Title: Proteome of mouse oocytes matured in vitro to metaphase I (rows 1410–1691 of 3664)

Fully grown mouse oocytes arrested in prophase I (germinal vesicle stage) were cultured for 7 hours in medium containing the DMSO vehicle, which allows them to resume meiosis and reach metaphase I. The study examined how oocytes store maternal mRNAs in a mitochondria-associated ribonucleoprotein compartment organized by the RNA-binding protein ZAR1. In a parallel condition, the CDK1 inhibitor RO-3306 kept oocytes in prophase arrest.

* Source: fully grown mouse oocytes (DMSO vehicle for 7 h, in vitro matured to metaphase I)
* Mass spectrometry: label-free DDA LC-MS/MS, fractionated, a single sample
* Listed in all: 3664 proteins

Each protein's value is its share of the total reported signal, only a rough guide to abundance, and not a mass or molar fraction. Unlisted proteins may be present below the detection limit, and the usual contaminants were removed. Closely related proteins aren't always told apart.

Rank	Gene	Protein	Amount (ppm)
1410	Aldh3a2	Aldehyde dehydrogenase family 3 member A2	49
1411	Hnrnpm	Heterogeneous nuclear ribonucleoprotein M	49
1412	Sbds	Ribosome maturation protein SBDS	49
1413	Pgrmc2	Membrane-associated progesterone receptor component 2	49
1414	Tsnax	Translin-associated protein X	49
1415	Ppp1cc	Serine/threonine-protein phosphatase PP1-gamma catalytic subunit	49
1416	Eftud2	116 kDa U5 small nuclear ribonucleoprotein component	49
1417	Slc12a7	Solute carrier family 12 member 7	49
1418	Usp19	Ubiquitin carboxyl-terminal hydrolase 19	49
1419	Usp24	Ubiquitin carboxyl-terminal hydrolase 24	49
1420	Spryd7	SPRY domain-containing protein 7	49
1421	Rab24	Ras-related protein Rab-24	48
1422	Oxsr1	Serine/threonine-protein kinase OSR1	48
1423	Rps5	Small ribosomal subunit protein uS7	48
1424	Mtif2	Translation initiation factor IF-2, mitochondrial	48
1425	Dgat1	Diacylglycerol O-acyltransferase 1	48
1426	Luc7l	Putative RNA-binding protein Luc7-like 1	48
1427	Amacr	Alpha-methylacyl-CoA racemase	48
1428	Ddhd2	Triacylglycerol hydrolase DDHD2	48
1429	Acly	ATP-citrate synthase	48
1430	Spag1	Sperm-associated antigen 1	48
1431	Rrm2	Ribonucleoside-diphosphate reductase subunit M2	48
1432	Map4k5	Mitogen-activated protein kinase kinase kinase kinase 5	48
1433	Ptpn23	Tyrosine-protein phosphatase non-receptor type 23	48
1434	Coasy	Bifunctional coenzyme A synthase	48
1435	Vps52	Vacuolar protein sorting-associated protein 52 homolog	47
1436	Sec61b	Protein transport protein Sec61 subunit beta	47
1437	Prkag1	5'-AMP-activated protein kinase subunit gamma-1	47
1438	Sumo1	Small ubiquitin-related modifier 1	47
1439	Prdx6	Peroxiredoxin-6	47
1440	Rnf14	E3 ubiquitin-protein ligase RNF14	47
1441	Myo5a	Unconventional myosin-Va	47
1442	Dazl	Deleted in azoospermia-like	47
1443	Vbp1	Prefoldin subunit 3	47
1444	Rab27a	Ras-related protein Rab-27A	47
1445	Eif3f	Eukaryotic translation initiation factor 3 subunit F	47
1446	Nfu1	NFU1 iron-sulfur cluster scaffold homolog, mitochondrial	47
1447	Mlycd	Malonyl-CoA decarboxylase, mitochondrial	47
1448	Serpini1	Neuroserpin	47
1449	Atg12	Ubiquitin-like protein ATG12	47
1450	Csnk1a1	Casein kinase I isoform alpha	47
1451	Cd2ap	CD2-associated protein	47
1452	Map1lc3a	Microtubule-associated protein 1 light chain 3 alpha	46
1453	Slc38a5	Sodium-coupled neutral amino acid transporter 5	46
1454	Spry4	Protein sprouty homolog 4	46
1455	Ppm1f	Protein phosphatase 1F	46
1456	Ethe1	Persulfide dioxygenase ETHE1, mitochondrial	46
1457	Col6a6	Collagen alpha-6(VI) chain	46
1458	Rmdn1	Regulator of microtubule dynamics protein 1	46
1459	Rab38	Ras-related protein Rab-38	46
1460	Tln2	Talin-2	46
1461	Wdr20	WD repeat-containing protein 20	46
1462	Cnot10	CCR4-NOT transcription complex subunit 10	46
1463	Zfpl1	Zinc finger protein-like 1	46
1464	Shcbp1	SHC SH2 domain-binding protein 1	46
1465	Mesd	LRP chaperone MESD	46
1466	Ms4a1	B-lymphocyte antigen CD20	46
1467	Itga6	Integrin alpha-6	45
1468	Camsap3	Calmodulin-regulated spectrin-associated protein 3	45
1469	Tsfm	Elongation factor Ts, mitochondrial	45
1470	Slc7a5	Large neutral amino acids transporter small subunit 1	45
1471	Hnrnpul2	Heterogeneous nuclear ribonucleoprotein U-like protein 2	45
1472	Srsf6	Serine/arginine-rich splicing factor 6	45
1473	Abce1	ATP-binding cassette sub-family E member 1	45
1474	Trappc5	Trafficking protein particle complex subunit 5	45
1475	Prpf6	Pre-mRNA-processing factor 6	45
1476	Scamp1	Secretory carrier-associated membrane protein 1	45
1477	Znf638	Zinc finger protein 638	45
1478	Pgrmc1	Membrane-associated progesterone receptor component 1	45
1479	Aurkc	Aurora kinase C	45
1480	Cacybp	Calcyclin-binding protein	45
1481	Gmfb	Glia maturation factor beta	45
1482	Denr	Density-regulated protein	45
1483	Ctbp2	C-terminal-binding protein 2	45
1484	Eif3e	Eukaryotic translation initiation factor 3 subunit E	45
1485	Mgat4a	Alpha-1,3-mannosyl-glycoprotein 4-beta-N-acetylglucosaminyltransferase A	45
1486	Srsf3	Serine/arginine-rich splicing factor 3	45
1487	Ube2h	Ubiquitin-conjugating enzyme E2 H	45
1488	Rnh1	Ribonuclease inhibitor	45
1489	Nup188	Nucleoporin NUP188	45
1490	Golga4	Golgin subfamily A member 4	44
1491	Dcaf1	DDB1- and CUL4-associated factor 1	44
1492	Ppm1a	Protein phosphatase 1A	44
1493	Mdm4	Protein Mdm4	44
1494	Usp48	Ubiquitin carboxyl-terminal hydrolase 48	44
1495	Ipo8	Importin-8	44
1496	Mta3	Metastasis-associated protein MTA3	44
1497	Rab4b	Ras-related protein Rab-4B	44
1498	Acadvl	Very long-chain specific acyl-CoA dehydrogenase, mitochondrial	44
1499	Tdrd1	Tudor domain-containing protein 1	44
1500	Abcb7	Iron-sulfur clusters transporter ABCB7, mitochondrial	44
1501	Bcap31	B-cell receptor-associated protein 31	44
1502	Ppp4r1	Serine/threonine-protein phosphatase 4 regulatory subunit 1	44
1503	Kif2c	Kinesin-like protein KIF2C	44
1504	Wbp2	WW domain-binding protein 2	44
1505	Pnn	Pinin	44
1506	Ttn	Titin	44
1507	Nhlrc2	NHL repeat-containing protein 2	44
1508	Mob4	MOB-like protein phocein	44
1509	Spast	Spastin	44
1510	Arrdc1	Arrestin domain-containing protein 1	44
1511	Plec	Plectin	44
1512	Mtmr7	Phosphatidylinositol-3-phosphate phosphatase MTMR7	44
1513	Snx11	Sorting nexin-11	44
1514	Ftl1	Ferritin light chain 1	44
1515	Vta1	Vacuolar protein sorting-associated protein VTA1 homolog	44
1516	Pter	N-acetyltaurine hydrolase	44
1517	Ugp2	UTP--glucose-1-phosphate uridylyltransferase	44
1518	Pip4k2c	Phosphatidylinositol 5-phosphate 4-kinase type-2 gamma	43
1519	Eif3c	Eukaryotic translation initiation factor 3 subunit C	43
1520	Atp5mf	ATP synthase F(0) complex subunit f, mitochondrial	43
1521	Pfkm	ATP-dependent 6-phosphofructokinase, muscle type	43
1522	Ubr2	E3 ubiquitin-protein ligase UBR2	43
1523	Nudt14	Uridine diphosphate glucose pyrophosphatase NUDT14	43
1524	Tubal3	Tubulin alpha chain-like 3	43
1525	Stambp	STAM-binding protein	43
1526	Abhd11	sn-1-specific diacylglycerol lipase ABHD11	43
1527	Dad1	Dolichyl-diphosphooligosaccharide--protein glycosyltransferase subunit DAD1	43
1528	Uchl5	Ubiquitin carboxyl-terminal hydrolase isozyme L5	43
1529	Cds2	Phosphatidate cytidylyltransferase 2	43
1530	Gtf2b	Transcription initiation factor IIB	43
1531	Atp5po	ATP synthase peripheral stalk subunit OSCP, mitochondrial	43
1532	Tfb1m	Dimethyladenosine transferase 1, mitochondrial	43
1533	Acyp1	Acylphosphatase-1	43
1534	Slc45a3	Solute carrier family 45 member 3	43
1535	Pdpr	Pyruvate dehydrogenase phosphatase regulatory subunit, mitochondrial	43
1536	Clip1	CAP-Gly domain-containing linker protein 1	43
1537	Arhgap28	Rho GTPase-activating protein 28	43
1538	Nup133	Nuclear pore complex protein Nup133	43
1539	Acat2	Acetyl-CoA acetyltransferase, cytosolic	43
1540	Dtymk	Thymidylate kinase	43
1541	Cryz	Quinone oxidoreductase	43
1542	Ppp6r3	Serine/threonine-protein phosphatase 6 regulatory subunit 3	42
1543	Calcoco1	Calcium-binding and coiled-coil domain-containing protein 1	42
1544	Ube2a	Ubiquitin-conjugating enzyme E2 A	42
1545	Dhx9	ATP-dependent RNA helicase A	42
1546	Get4	Golgi to ER traffic protein 4 homolog	42
1547	Tax1bp1	Tax1-binding protein 1 homolog	42
1548	Pdlim1	PDZ and LIM domain protein 1	42
1549	Rab18	Ras-related protein Rab-18	42
1550	Ap2a1	AP-2 complex subunit alpha-1	42
1551	Flii	Protein flightless-1 homolog	42
1552	Cip2a	Protein CIP2A	42
1553	Psme4	Proteasome activator complex subunit 4	42
1554	Gorasp2	Golgi reassembly-stacking protein 2	42
1555	Parp1	Poly [ADP-ribose] polymerase 1	42
1556	Eif4a3	Eukaryotic initiation factor 4A-III	42
1557	Kifbp	KIF-binding protein	42
1558	Rae1	mRNA export factor	42
1559	Khdc1b	KH homology domain-containing protein 1B	42
1560	Pfdn2	Prefoldin subunit 2	41
1561	Cpne3	Copine-3	41
1562	Dnm2	Dynamin-2	41
1563	Nmt1	Glycylpeptide N-tetradecanoyltransferase 1	41
1564	Hmgcs1	Hydroxymethylglutaryl-CoA synthase, cytoplasmic	41
1565	Ttc9c	Tetratricopeptide repeat protein 9C	41
1566	Gfm1	Elongation factor G, mitochondrial	41
1567	Smarcal1	SWI/SNF-related matrix-associated actin-dependent regulator of chromatin subfamily A-like protein 1	41
1568	Nono	Non-POU domain-containing octamer-binding protein	41
1569	Csde1	Cold shock domain-containing protein E1	41
1570	Kif14	Kinesin-like protein KIF14	41
1571	Hectd1	E3 ubiquitin-protein ligase HECTD1	41
1572	Ube2e1/Ube2e2	Ubiquitin-conjugating enzyme E2 E1	41
1573	Ptpn18	Tyrosine-protein phosphatase non-receptor type 18	41
1574	Stxbp2	Syntaxin-binding protein 2	41
1575	Atp6v1d	V-type proton ATPase subunit D	41
1576	Agps	Alkyldihydroxyacetonephosphate synthase, peroxisomal	41
1577	Atp9a	Probable phospholipid-transporting ATPase IIA	41
1578	Preb	Guanine nucleotide-exchange factor SEC12	41
1579	Bicd2	Protein bicaudal D homolog 2	41
1580	Tmem165	Putative divalent cation/proton antiporter TMEM165	41
1581	Chek1	Serine/threonine-protein kinase Chk1	40
1582	Bag6	Large proline-rich protein BAG6	40
1583	Lnpk	Endoplasmic reticulum junction formation protein lunapark	40
1584	Tcerg1	Transcription elongation regulator 1	40
1585	Srpra	Signal recognition particle receptor subunit alpha	40
1586	Lrrc8e	Volume-regulated anion channel subunit LRRC8E	40
1587	Tex264	Testis-expressed protein 264 homolog	40
1588	Csnk2b	Casein kinase II subunit beta	40
1589	Rtn4	Reticulon-4	40
1590	Cul3	Cullin-3	40
1591	Prkaca	cAMP-dependent protein kinase catalytic subunit alpha	40
1592	Fbxo30	F-box only protein 30	40
1593	Gnb1	Guanine nucleotide-binding protein G(I)/G(S)/G(T) subunit beta-1	40
1594	Tspan14	Tetraspanin-14	40
1595	Ctnnb1	Catenin beta-1	40
1596	Lamtor2	Ragulator complex protein LAMTOR2	40
1597	Kpna6	Importin subunit alpha-7	40
1598	Mea1	Male-enhanced antigen 1	40
1599	Lmnb2	Lamin-B2	40
1600	Pld3	5'-3' exonuclease PLD3	40
1601	Snrpd3	Small nuclear ribonucleoprotein Sm D3	39
1602	Yipf6	Protein YIPF6	39
1603	Acot9/Acot10	Acyl-coenzyme A thioesterase 9, mitochondrial	39
1604	Clns1a	Methylosome subunit pICln	39
1605	Ndc1	Nucleoporin NDC1	39
1606	Mcm4	DNA replication licensing factor MCM4	39
1607	Aktip	AKT-interacting protein	39
1608	Hm13	Signal peptide peptidase	39
1609	DSCC1	Sister chromatid cohesion protein DCC1	39
1610	Trappc3	Trafficking protein particle complex subunit 3	39
1611	Dcaf11	DDB1- and CUL4-associated factor 11	39
1612	Ndufa11	NADH dehydrogenase [ubiquinone] 1 alpha subcomplex subunit 11	39
1613	Cnot2	CCR4-NOT transcription complex subunit 2	39
1614	Hnrnpc	Heterogeneous nuclear ribonucleoproteins C1/C2	39
1615	Selenoo	Protein adenylyltransferase SelO, mitochondrial	39
1616	Srrm2	Serine/arginine repetitive matrix protein 2	39
1617	Twf2	Twinfilin-2	39
1618	Sec11a	Signal peptidase complex catalytic subunit SEC11A	39
1619	Bzw1	eIF5-mimic protein 2	39
1620	Mad2l1	Mitotic spindle assembly checkpoint protein MAD2A	39
1621	Faf1	FAS-associated factor 1	39
1622	Arhgap1	Rho GTPase-activating protein 1	39
1623	Ide	Insulin-degrading enzyme	39
1624	Tollip	Toll-interacting protein	39
1625	Fam83g	Protein FAM83G	38
1626	Clptm1	Putative lipid scramblase CLPTM1	38
1627	Dop1b	Protein DOP1B	38
1628	Arpc5l	Actin-related protein 2/3 complex subunit 5-like protein	38
1629	Isoc1	Isochorismatase domain-containing protein 1	38
1630	Trmt112	Multifunctional methyltransferase subunit TRM112-like protein	38
1631	Eipr1	EARP and GARP complex-interacting protein 1	38
1632	Syngr3	Synaptogyrin-3	38
1633	Itgav	Integrin alpha-V	38
1634	Ufsp2	Ufm1-specific protease 2	38
1635	Fbl	rRNA 2'-O-methyltransferase fibrillarin	38
1636	Cr1l	Complement component receptor 1-like protein	38
1637	Mtres1	Mitochondrial transcription rescue factor 1	38
1638	Elac2	Zinc phosphodiesterase ELAC protein 2	38
1639	Retreg2	Reticulophagy regulator 2	38
1640	Gpx3	Glutathione peroxidase 3	38
1641	Htra1	Serine protease HTRA1	38
1642	Tmem143	Transmembrane protein 143	38
1643	Dhrs1	Dehydrogenase/reductase SDR family member 1	38
1644	Scfd2	Sec1 family domain-containing protein 2	38
1645	Arg1	Arginase-1	38
1646	Rer1	Protein RER1	37
1647	Rdh12	Retinol dehydrogenase 12	37
1648	Ccdc124	Coiled-coil domain-containing protein 124	37
1649	Wdr44	WD repeat-containing protein 44	37
1650	Ppp4c	Serine/threonine-protein phosphatase 4 catalytic subunit	37
1651	Acad10	Acyl-CoA dehydrogenase family member 10	37
1652	Tbcc	Tubulin-specific chaperone C	37
1653	Alg13	UDP-N-acetylglucosamine transferase subunit ALG13	37
1654	Ap3b1	AP-3 complex subunit beta-1	37
1655	Psmd10	26S proteasome non-ATPase regulatory subunit 10	37
1656	Sdcbp	Syntenin-1	37
1657	Dr1	Protein Dr1	37
1658	Aldh16a1	Aldehyde dehydrogenase family 16 member A1	37
1659	Skic8	Superkiller complex protein 8	37
1660	Gsdma/Gsdma2	Gasdermin-A	37
1661	Cnot3	CCR4-NOT transcription complex subunit 3	37
1662	Cds1	Phosphatidate cytidylyltransferase 1	37
1663	Sh3kbp1	SH3 domain-containing kinase-binding protein 1	37
1664	Ube2z	Ubiquitin-conjugating enzyme E2 Z	37
1665	Dcxr	L-xylulose reductase	37
1666	Mtfr1l	Mitochondrial fission regulator 1-like	37
1667	Rbmxl1/Rbmx	RNA binding motif protein, X-linked-like-1	37
1668	Entpd2	Ectonucleoside triphosphate diphosphohydrolase 2	37
1669	Cnpy3	Protein canopy homolog 3	36
1670	Bnip3l	BCL2/adenovirus E1B 19 kDa protein-interacting protein 3-like	36
1671	Pik3c2a	Phosphatidylinositol 4-phosphate 3-kinase C2 domain-containing subunit alpha	36
1672	Slc25a14	Brain mitochondrial carrier protein 1	36
1673	Armc8	Armadillo repeat-containing protein 8	36
1674	Snx6	Sorting nexin-6	36
1675	Depdc7	DEP domain-containing protein 7	36
1676	Racgap1	Rac GTPase-activating protein 1	36
1677	Pde6d	Retinal rod rhodopsin-sensitive cGMP 3',5'-cyclic phosphodiesterase subunit delta	36
1678	Oog2	Oogenesin-2	36
1679	Dpcd	Protein DPCD	36
1680	Mff	Mitochondrial fission factor	36
1681	Dnmt3a	DNA (cytosine-5)-methyltransferase 3A	36
1682	Ufm1	Ubiquitin-fold modifier 1	36
1683	Acad9	Complex I assembly factor ACAD9, mitochondrial	36
1684	Ndufa12	NADH dehydrogenase [ubiquinone] 1 alpha subcomplex subunit 12	36
1685	Acot3	Acyl-coenzyme A thioesterase 3	36
1686	U2surp	U2 snRNP-associated SURP motif-containing protein	36
1687	Usp30	Ubiquitin carboxyl-terminal hydrolase 30	36
1688	Tmem168	Transmembrane protein 168	36
1689	Q8BGC1	UPF0489 protein C5orf22 homolog	36
1690	Mpi	Mannose-6-phosphate isomerase	36
1691	Nae1	NEDD8-activating enzyme E1 regulatory subunit	36